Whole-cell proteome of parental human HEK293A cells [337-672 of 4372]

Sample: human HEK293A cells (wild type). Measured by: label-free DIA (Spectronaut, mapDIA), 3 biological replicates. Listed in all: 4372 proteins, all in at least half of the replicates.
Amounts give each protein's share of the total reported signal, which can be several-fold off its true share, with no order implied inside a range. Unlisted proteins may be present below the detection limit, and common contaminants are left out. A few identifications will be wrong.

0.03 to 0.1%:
* ACAT2 Acetyl-CoA acetyltransferase, cytosolic
* ACO2 Aconitate hydratase, mitochondrial
* ACOT9 Acyl-coenzyme A thioesterase 9, mitochondrial
* ACTN1 Alpha-actinin-1
* ADSS2 Adenylosuccinate synthetase isozyme 2
* AHSA1 Activator of 90 kDa heat shock protein ATPase homolog 1
* AIMP1 Aminoacyl tRNA synthase complex-interacting multifunctional protein 1
* AIMP2 Aminoacyl tRNA synthase complex-interacting multifunctional protein 2
* AIP AH receptor-interacting protein
* AKR1A1 Aldo-keto reductase family 1 member A1
* AKR1B1 Aldo-keto reductase family 1 member B1
* ALDH7A1 Alpha-aminoadipic semialdehyde dehydrogenase
* ALDH9A1 4-trimethylaminobutyraldehyde dehydrogenase
* ANP32E Acidic leucine-rich nuclear phosphoprotein 32 family member E
* ANXA3 Annexin A3
* ANXA6 Annexin A6
* ANXA7 Annexin A7
* ARCN1 Coatomer subunit delta
* ARHGDIA Rho GDP-dissociation inhibitor 1
* ATIC Bifunctional purine biosynthesis protein ATIC
* ATP1B3 Sodium/potassium-transporting ATPase subunit beta-3
* ATP2A2 Sarcoplasmic/endoplasmic reticulum calcium ATPase 2
* ATP5F1C ATP synthase F(1) complex subunit gamma, mitochondrial
* ATP5F1D ATP synthase F(1) complex subunit delta, mitochondrial
* ATP5PB ATP synthase peripheral stalk subunit b, mitochondrial
* ATP5PD ATP synthase peripheral stalk subunit d, mitochondrial
* ATP6V1A V-type proton ATPase catalytic subunit A
* ATP6V1B2 V-type proton ATPase subunit B, brain isoform
* ATXN10 Ataxin-10
* BAG3 BAG family molecular chaperone regulator 3
* BASP1 Brain acid soluble protein 1
* BAX Apoptosis regulator BAX
* BCCIP BRCA2 and CDKN1A-interacting protein
* BCOR BCL-6 corepressor
* BICD2 Protein bicaudal D homolog 2
* BLMH Bleomycin hydrolase
* BLVRA Biliverdin reductase A
* BSG Basigin
* BTF3 Transcription factor BTF3
* BTF3L4 Transcription factor BTF3 homolog 4
* BUB3 Mitotic checkpoint protein BUB3
* CAD Multifunctional protein CAD
* CAPN1 Calpain-1 catalytic subunit
* CAPN2 Calpain-2 catalytic subunit
* CAPZA1 F-actin-capping protein subunit alpha-1
* CAPZB F-actin-capping protein subunit beta
* CARHSP1 Calcium-regulated heat-stable protein 1
* CCDC124 Coiled-coil domain-containing protein 124
* CDC37 Hsp90 co-chaperone Cdc37
* CDC42 Cell division control protein 42 homolog
* CDKN2A Cyclin-dependent kinase inhibitor 2A
* CHMP4B Charged multivesicular body protein 4b
* CHORDC1 Cysteine and histidine-rich domain-containing protein 1
* CIAPIN1 Anamorsin
* CISD2 CDGSH iron-sulfur domain-containing protein 2
* CKAP4 Cytoskeleton-associated protein 4
* CLTA Clathrin light chain A
* CNN3 Calponin-3
* CNPY2 Protein canopy homolog 2
* COPA Coatomer subunit alpha
* COPB1 Coatomer subunit beta
* COPB2 Coatomer subunit beta'
* COX5A Cytochrome c oxidase subunit 5A, mitochondrial
* COX5B Cytochrome c oxidase subunit 5B, mitochondrial
* COX6B1 Cytochrome c oxidase subunit 6B1
* CPNE1 Copine-1
* CPNE3 Copine-3
* CPSF6 Cleavage and polyadenylation specificity factor subunit 6
* CS Citrate synthase, mitochondrial
* CSDE1 Cold shock domain-containing protein E1
* CSNK2B Casein kinase II subunit beta
* CTNND1 Catenin delta-1
* CTPS1 CTP synthase 1
* CTSD Cathepsin D
* CTSZ Cathepsin Z
* CTTN Src substrate cortactin
* CUTA Protein CutA
* CYB5B Cytochrome b5 type B
* CYB5R3 NADH-cytochrome b5 reductase 3
* CYC1 Cytochrome c1, heme protein, mitochondrial
* CYCS Cytochrome c
* DAD1 Dolichyl-diphosphooligosaccharide--protein glycosyltransferase subunit DAD1
* DARS1 Aspartate--tRNA ligase, cytoplasmic
* DBNL Drebrin-like protein
* DCTN2 Dynactin subunit 2
* DCTPP1 dCTP pyrophosphatase 1
* DDAH1 N(G),N(G)-dimethylarginine dimethylaminohydrolase 1
* DDB1 DNA damage-binding protein 1
* DDX1 ATP-dependent RNA helicase DDX1
* DDX17 Probable ATP-dependent RNA helicase DDX17
* DDX39B Spliceosome RNA helicase DDX39B
* DDX3X ATP-dependent RNA helicase DDX3X
* DDX46 Probable ATP-dependent RNA helicase DDX46
* DDX6 Probable ATP-dependent RNA helicase DDX6
* DEK Protein DEK
* DHFR Dihydrofolate reductase
* DLD Dihydrolipoyl dehydrogenase, mitochondrial
* DNAJA1 DnaJ homolog subfamily A member 1
* DNM1L Dynamin-1-like protein
* EBP 3-beta-hydroxysteroid-Delta(8),Delta(7)-isomerase
* ECHS1 Enoyl-CoA hydratase, mitochondrial
* ECI1 Enoyl-CoA delta isomerase 1, mitochondrial
* EFTUD2 116 kDa U5 small nuclear ribonucleoprotein component
* EIF2S2 Eukaryotic translation initiation factor 2 subunit 2
* EIF3B Eukaryotic translation initiation factor 3 subunit B
* EIF3G Eukaryotic translation initiation factor 3 subunit G
* EIF3I Eukaryotic translation initiation factor 3 subunit I
* EIF3J Eukaryotic translation initiation factor 3 subunit J
* EIF3M Eukaryotic translation initiation factor 3 subunit M
* EIF4A2 Eukaryotic initiation factor 4A-II
* EIF4B Eukaryotic translation initiation factor 4B
* EIF5A Eukaryotic translation initiation factor 5A-1
* EIF5B Eukaryotic translation initiation factor 5B
* EIF6 Eukaryotic translation initiation factor 6
* ELAVL1 ELAV-like protein 1
* EMD Emerin
* ENSA Alpha-endosulfine
* ERP29 Endoplasmic reticulum resident protein 29
* ERP44 Endoplasmic reticulum resident protein 44
* ESD S-formylglutathione hydrolase
* ESYT1 Extended synaptotagmin-1
* EWSR1 RNA-binding protein EWS
* EZR Ezrin
* FABP5 Fatty acid-binding protein 5
* FAM98B Protein FAM98B
* FARSB Phenylalanine--tRNA ligase beta subunit
* FDPS Farnesyl pyrophosphate synthase
* FEN1 Flap endonuclease 1
* FKBP10 Peptidyl-prolyl cis-trans isomerase FKBP10
* FKBP2 Peptidyl-prolyl cis-trans isomerase FKBP2
* FLNC Filamin-C
* FUBP3 Far upstream element-binding protein 3
* GARS1 Glycine--tRNA ligase
* GART Trifunctional purine biosynthetic protein adenosine-3
* GDI1 Rab GDP dissociation inhibitor alpha
* GLUD1 Glutamate dehydrogenase 1, mitochondrial
* GNS N-acetylglucosamine-6-sulfatase
* GOT1 Aspartate aminotransferase, cytoplasmic
* GRSF1 G-rich sequence factor 1
* GSPT1 Eukaryotic peptide chain release factor GTP-binding subunit ERF3A
* GTF2I General transcription factor II-I
* HADH Hydroxyacyl-coenzyme A dehydrogenase, mitochondrial
* HADHA Trifunctional enzyme subunit alpha, mitochondrial
* HADHB Trifunctional enzyme subunit beta, mitochondrial
* HDGF Hepatoma-derived growth factor
* HDLBP Vigilin
* HINT1 Adenosine 5'-monophosphoramidase HINT1
* HM13 Signal peptide peptidase
* HNRNPA1 Heterogeneous nuclear ribonucleoprotein A1
* HNRNPA3 Heterogeneous nuclear ribonucleoprotein A3
* HNRNPC Heterogeneous nuclear ribonucleoproteins C1/C2
* HNRNPDL Heterogeneous nuclear ribonucleoprotein D-like
* HNRNPH1 Heterogeneous nuclear ribonucleoprotein H
* HNRNPR Heterogeneous nuclear ribonucleoprotein R
* HNRNPUL1 Heterogeneous nuclear ribonucleoprotein U-like protein 1
* HPRT1 Hypoxanthine-guanine phosphoribosyltransferase
* HSD17B10 3-hydroxyacyl-CoA dehydrogenase type-2
* HSD17B4 Peroxisomal multifunctional enzyme type 2
* IDH3A Isocitrate dehydrogenase [NAD] subunit alpha, mitochondrial
* IQGAP1 Ras GTPase-activating-like protein IQGAP1
* ITGB1 Integrin beta-1
* KIF5B Kinesin-1 heavy chain
* LAMP2 Lysosome-associated membrane glycoprotein 2
* LMAN1 Protein ERGIC-53
* LMAN2 Vesicular integral-membrane protein VIP36
* LRPPRC Leucine-rich PPR motif-containing protein, mitochondrial
* LRRC47 Leucine-rich repeat-containing protein 47
* LSM3 U6 snRNA-associated Sm-like protein LSm3
* LTA4H Leukotriene A-4 hydrolase
* MAGED2 Melanoma-associated antigen D2
* MAP4 Microtubule-associated protein 4
* MAPK1 Mitogen-activated protein kinase 1
* MARCKS Myristoylated alanine-rich C-kinase substrate
* MARS1 Methionine--tRNA ligase, cytoplasmic
* MATR3 Matrin-3
* MCM4 DNA replication licensing factor MCM4
* MCM5 DNA replication licensing factor MCM5
* MESD LRP chaperone MESD
* MRPL11 Large ribosomal subunit protein uL11m
* MRTO4 mRNA turnover protein 4 homolog
* MSN Moesin
* MTCH2 Mitochondrial carrier homolog 2
* MYH9 Myosin-9
* MYO18A Unconventional myosin-XVIIIa
* NAA15 N-alpha-acetyltransferase 15, NatA auxiliary subunit
* NAP1L4 Nucleosome assembly protein 1-like 4
* NAXE NAD(P)H-hydrate epimerase
* NIPSNAP1 Protein NipSnap homolog 1
* NMT1 Glycylpeptide N-tetradecanoyltransferase 1
* NPEPPS Puromycin-sensitive aminopeptidase
* NPM3 Nucleoplasmin-3
* NSFL1C NSFL1 cofactor p47
* NSUN2 RNA cytosine C(5)-methyltransferase NSUN2
* NUBP2 Cytosolic Fe-S cluster assembly factor NUBP2
* NUDT5 ADP-sugar pyrophosphatase
* PABPC4 Polyadenylate-binding protein 4
* PAIP1 Polyadenylate-binding protein-interacting protein 1
* PARP1 Poly [ADP-ribose] polymerase 1
* PCBD1 Pterin-4-alpha-carbinolamine dehydratase
* PCMT1 Protein-L-isoaspartate(D-aspartate) O-methyltransferase
* PDCD4 Programmed cell death protein 4
* PDHB Pyruvate dehydrogenase E1 component subunit beta, mitochondrial
* PFAS Phosphoribosylformylglycinamidine synthase
* PFDN6 Prefoldin subunit 6
* PFKP ATP-dependent 6-phosphofructokinase, platelet type
* PFN2 Profilin-2
* PGAM5 Serine/threonine-protein phosphatase PGAM5, mitochondrial
* PGLS 6-phosphogluconolactonase
* PGP Glycerol-3-phosphate phosphatase
* PHPT1 14 kDa phosphohistidine phosphatase
* PIN1 Peptidyl-prolyl cis-trans isomerase NIMA-interacting 1
* PIN4 Peptidyl-prolyl cis-trans isomerase NIMA-interacting 4
* PITPNB Phosphatidylinositol transfer protein beta isoform
* PLIN3 Perilipin-3
* PMPCB Mitochondrial-processing peptidase subunit beta
* POLA2 DNA polymerase alpha subunit B
* PPP2R1A Serine/threonine-protein phosphatase 2A 65 kDa regulatory subunit A alpha isoform
* PPP2R2A Serine/threonine-protein phosphatase 2A 55 kDa regulatory subunit B alpha isoform
* PQBP1 Polyglutamine-binding protein 1
* PRMT5 Protein arginine N-methyltransferase 5
* PRPS1 Ribose-phosphate pyrophosphokinase 1
* PSAP Prosaposin
* PSAT1 Phosphoserine aminotransferase
* PSMA1 Proteasome subunit alpha type-1
* PSMA2 Proteasome subunit alpha type-2
* PSMA3 Proteasome subunit alpha type-3
* PSMA6 Proteasome subunit alpha type-6
* PSMA7 Proteasome subunit alpha type-7
* PSMB2 Proteasome subunit beta type-2
* PSMB5 Proteasome subunit beta type-5
* PSMC2 26S proteasome regulatory subunit 7
* PSMC5 26S proteasome regulatory subunit 8
* PSMC6 26S proteasome regulatory subunit 10B
* PSMD1 26S proteasome non-ATPase regulatory subunit 1
* PSMD13 26S proteasome non-ATPase regulatory subunit 13
* PSMD3 26S proteasome non-ATPase regulatory subunit 3
* PSMD6 26S proteasome non-ATPase regulatory subunit 6
* PSMD7 26S proteasome non-ATPase regulatory subunit 7
* PSMD8 26S proteasome non-ATPase regulatory subunit 8
* PSME1 Proteasome activator complex subunit 1
* PSPC1 Paraspeckle component 1
* RAB14 Ras-related protein Rab-14
* RABL6 Rab-like protein 6
* RARS1 Arginine--tRNA ligase, cytoplasmic
* RBM12 RNA-binding protein 12
* RBM3 RNA-binding protein 3
* RBM39 RNA-binding protein 39
* RCC1 Regulator of chromosome condensation
* RDX Radixin
* RELA Transcription factor p65
* RNPEP Aminopeptidase B
* RPA1 Replication protein A 70 kDa DNA-binding subunit
* RPL11 Large ribosomal subunit protein uL5
* RPL35A Large ribosomal subunit protein eL33
* RPN2 Dolichyl-diphosphooligosaccharide--protein glycosyltransferase subunit 2
* RRM2 Ribonucleoside-diphosphate reductase subunit M2
* RSL1D1 Ribosomal L1 domain-containing protein 1
* SAE1 SUMO-activating enzyme subunit 1
* SARNP SAP domain-containing ribonucleoprotein
* SCP2 Sterol carrier protein 2
* SDHA Succinate dehydrogenase [ubiquinone] flavoprotein subunit, mitochondrial
* SEC11A Signal peptidase complex catalytic subunit SEC11A
* SEC61A1 Protein transport protein Sec61 subunit alpha isoform 1
* SEPTIN2 Septin-2
* SEPTIN7 Septin-7
* SEPTIN9 Septin-9
* SF1 Splicing factor 1
* SF3A1 Splicing factor 3A subunit 1
* SF3B2 Splicing factor 3B subunit 2
* SGTA Small glutamine-rich tetratricopeptide repeat-containing protein alpha
* SH3BGRL3 SH3 domain-binding glutamic acid-rich-like protein 3
* SKP1 S-phase kinase-associated protein 1
* SLC25A11 Mitochondrial 2-oxoglutarate/malate carrier protein
* SLC25A6 ADP/ATP translocase 3
* SLC3A2 Amino acid transporter heavy chain SLC3A2
* SLIRP SRA stem-loop-interacting RNA-binding protein, mitochondrial
* SMC2 Structural maintenance of chromosomes protein 2
* SMS Spermine synthase
* SND1 Staphylococcal nuclease domain-containing protein 1
* SNRNP70 U1 small nuclear ribonucleoprotein 70 kDa
* SNRPA U1 small nuclear ribonucleoprotein A
* SNRPA1 U2 small nuclear ribonucleoprotein A'
* SNRPD1 Small nuclear ribonucleoprotein Sm D1
* SNU13 NHP2-like protein 1
* SOD1 Superoxide dismutase [Cu-Zn]
* SRI Sorcin
* SRM Spermidine synthase
* SRP9 Signal recognition particle 9 kDa protein
* SRPRB Signal recognition particle receptor subunit beta
* SRRM2 Serine/arginine repetitive matrix protein 2
* SRSF11 Serine/arginine-rich splicing factor 11
* SRSF3 Serine/arginine-rich splicing factor 3
* SSR4 Translocon-associated protein subunit delta
* STAU1 Double-stranded RNA-binding protein Staufen homolog 1
* STOML2 Stomatin-like protein 2, mitochondrial
* STX7 Syntaxin-7
* SUCLG1 Succinate--CoA ligase [ADP/GDP-forming] subunit alpha, mitochondrial
* SURF4 Surfeit locus protein 4
* TBCB Tubulin-folding cofactor B
* TCOF1 Treacle protein
* TECR Very-long-chain enoyl-CoA reductase
* TES Testin
* TK1 Thymidine kinase, cytosolic
* TM9SF2 Transmembrane 9 superfamily member 2
* TMEM33 Transmembrane protein 33
* TMPO Lamina-associated polypeptide 2, isoforms beta/gamma
* TMX1 Thioredoxin-related transmembrane protein 1
* TNPO1 Transportin-1
* TOMM34 Mitochondrial import receptor subunit TOM34
* TOMM70 Mitochondrial import receptor subunit TOM70
* TPD52L2 Tumor protein D54
* TPM1 Tropomyosin alpha-1 chain
* TPM4 Tropomyosin alpha-4 chain
* TSFM Elongation factor Ts, mitochondrial
* TSSC4 U5 small nuclear ribonucleoprotein TSSC4
* TUBB6 Tubulin beta-6 chain
* TXNDC5 Thioredoxin domain-containing protein 5
* TXNRD1 Thioredoxin reductase 1, cytoplasmic
* TYMS Thymidylate synthase
* UBA2 SUMO-activating enzyme subunit 2
* UBE2K Ubiquitin-conjugating enzyme E2 K
* UBE2L3 Ubiquitin-conjugating enzyme E2 L3
* UBE2V2 Ubiquitin-conjugating enzyme E2 variant 2
* UPF1 Regulator of nonsense transcripts 1
* UQCRC1 Cytochrome b-c1 complex subunit 1, mitochondrial
* UQCRC2 Cytochrome b-c1 complex subunit 2, mitochondrial
* USP14 Ubiquitin carboxyl-terminal hydrolase 14
* USP7 Ubiquitin carboxyl-terminal hydrolase 7
* VARS1 Valine--tRNA ligase
* VDAC3 Non-selective voltage-gated ion channel VDAC3
* VMA21 Vacuolar ATPase assembly integral membrane protein VMA21
* VTA1 Vacuolar protein sorting-associated protein VTA1 homolog
* WASHC5 WASH complex subunit 5
* WDR1 WD repeat-containing protein 1
* WDR5 WD repeat-containing protein 5
* ZYX Zyxin